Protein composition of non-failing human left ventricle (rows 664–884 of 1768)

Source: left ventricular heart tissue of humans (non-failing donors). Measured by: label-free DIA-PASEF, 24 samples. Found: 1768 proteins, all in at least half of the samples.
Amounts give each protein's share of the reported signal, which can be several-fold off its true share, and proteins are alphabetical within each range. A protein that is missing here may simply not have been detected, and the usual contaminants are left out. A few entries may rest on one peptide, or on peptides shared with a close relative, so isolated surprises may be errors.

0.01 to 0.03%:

  A2M
  ABHD10
  ACP1
  ACSL1
  ACTN2
  ACTR2
  ACTR3
  AFG2B
  ALDH1A1
  ALDH9A1
  API5
  APOL2
  APOOL
  ARF3/ARF1
  ARL3
  ARMC1
  ATAD1
  ATIC
  ATP1A1/ATP1A3/ATP4A/…
  ATP2A2
  B2M
  BANF1
  BARGIN/PDXP
  BCAM
  BCL2L13
  BCS1L
  BPHL
  BTF3L4
  CALD1
  CAMK2D
  CAP1
  CBR1
  CBR4
  CCDC127
  CCT3
  CHCHD1
  CHCHD4
  CHP1
  CKAP4
  CNN3
  COA6
  COL18A1
  COPS5
  COQ5
  CRK
  CST3
  CTNNA2/CTNNA1
  CTNNB1
  CYB5R3
  DCTN1
  DCTN2
  DDAH2
  DNAJB1/DNAJB4
  DNAJB4
  DNAJB6/DNAJB2/DNAJB8
  DSP
  DTNB/DTNA
  DYNC1LI1
  DYNLL1/DYNLL2
  ECHDC3
  EFHD2
  EIF3J
  EIF4H
  EIF5
  ELAVL1
  EMD
  F13A1
  FDPS
  FGB
  FGG
  FKBP1A
  FKBP3
  FN3K
  FTL
  FUS/TAF15
  GAMT
  GBE1
  GET3
  GLOD4
  GLRX5
  GNAI2
  GNB1
  GRPEL1
  GRSF1
  HAGH
  HARS1/HARS2
  HDGF
  HDGFL3
  HMGB2
  HMOX2
  HNRNPH1
  HNRNPH3
  HNRNPL
  HNRNPU
  HOOK3
  HPRT1
  HSD17B10
  HSP90AB2P
  HSPG2
  IDH1
  IGKV2D-28/IGKV2D-40/IGKV2-30/…
  IGKV4-1
  ILK
  IRAK2
  IST1
  ITIH2
  IVD
  KHSRP
  LACTB
  LAMP1
  LAMTOR1
  LONP1
  LRPPRC
  LRRC47
  LYZ
  LZIC
  MANF
  MAOB
  MATR3
  MRPL17
  MRPS26
  MRPS30
  MYH9
  NAMPT
  NAP1L1
  NDRG4
  NDUFA8
  NDUFAF4
  NDUFS7
  NEK7
  NENF
  NIBAN1
  NID2
  NIPSNAP1
  NIPSNAP3A
  NPEPPS/NPEPPSL1
  NPTN
  OGDH
  PACSIN2
  PAM16
  PCBP3/PCBP1/PCBP2
  PDCD6IP
  PDK1
  PDK2
  PFDN1
  PFDN2
  PFDN5
  PFDN6
  PGD
  PLEC
  PLIN3
  PLP2
  PLPBP
  PNPT1
  PODXL
  PPP1R2
  PPP2CB/PPP2CA
  PPP3R1
  PRDX4
  PRPS2/PRPS1L1/PRPS1
  PSMA2
  PSMB1
  PSMB5
  PSMC4
  PSMC5
  PSMD14
  PSME2
  PTGDS
  PTGES3
  RAB18
  RAB1A/RAB1B/RAB1C
  RAB21
  RAB2A/RAB2B
  RAC2/RAC3/RAC1
  RAD23B
  RAP1B/RAP1A
  RBP4
  RBPMS
  RCN1
  RDX
  REXO2
  RPL12
  RPL4
  RPL5
  RPL7A
  RPL9
  RPS21
  RUVBL2
  S100A9
  SARNP
  SDCBP
  SEPTIN2
  SERPINC1
  SH3KBP1
  SH3PXD2A
  SKP1
  SLC25A11
  SLC25A12
  SLC35A4
  SNCG
  STBD1
  SYNCRIP
  SYNPO
  TCP1
  TMEM65
  TMPO
  TMX4
  TNS2/TNS3/TNS1
  TRIM28
  TUBB6
  TXNDC5
  UBE2D1/UBE2D4
  UBE2D3/UBE2D2
  UBL4A
  UBQLN4/UBQLN2/UBQLN1
  UQCR11
  VAPB
  WARS1
  WDR1
  YBX3/YBX1/YBX2
  ZYX